**BTB domain-containing protein (CELE_F46G10.1), Caenorhabditis elegans**

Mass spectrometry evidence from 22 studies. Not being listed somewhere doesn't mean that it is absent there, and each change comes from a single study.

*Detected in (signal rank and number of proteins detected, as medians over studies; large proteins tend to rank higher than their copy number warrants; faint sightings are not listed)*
- intestine — no. 380 of 2100 (1 study)
- whole body — no. 1400 of 5100 (4 studies, 870 to 1800)
- whole animal — no. 1400 of 4700 (4 studies, 1400 to 1500)
- larva — no. 1200 of 3300 (1 study)
- adult worm — no. 960 of 2100 (1 study)
- young adult — no. 1600 of 5200 (2 studies, 1300 to 1900)
- L4 larva — no. 980 of 1700 (1 study)
- whole organism — no. 1600 of 4100 (6 studies, 790 to 2600)

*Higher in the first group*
- L3 larvae (exiting dauer) vs dauer larvae — whole daf-2(e1370) mutant Caenorhabditis elegans larvae — 14x (n=3)
- day 6 vs day 0, wild type — insoluble protein aggregates from Caenorhabditis elegans — 1.6x (n=3)
- vhl-1(ok161) mutant vs wild type — young adult Caenorhabditis elegans worms — 1.7x (n=3)

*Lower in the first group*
- day 5 vs day 1 of adulthood, wild type — whole adult C. elegans worms — 1.8x (n=4)
- ncl-1 RNAi vs control RNAi at adult day 2 — whole adult Caenorhabditis elegans worms fed E. coli HT115 — 1.5x (n=5)

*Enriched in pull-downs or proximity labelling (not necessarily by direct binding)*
- ENDU-2::EGFP pull-down vs control pull-down — anti-GFP immunoprecipitates from Caenorhabditis elegans animals — quantified only in ENDU-2 IP (n=2)

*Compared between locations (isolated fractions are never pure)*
- gonad vs intestine, single-worm tissue — Caenorhabditis elegans — quantified only in intestine, 1 worm (n=6)
- gonad vs intestine, tissue pooled from five worms — Caenorhabditis elegans — quantified only in intestine, 5 worms (n=4)
- gonad vs intestine — Caenorhabditis elegans — quantified only in intestine (n=3)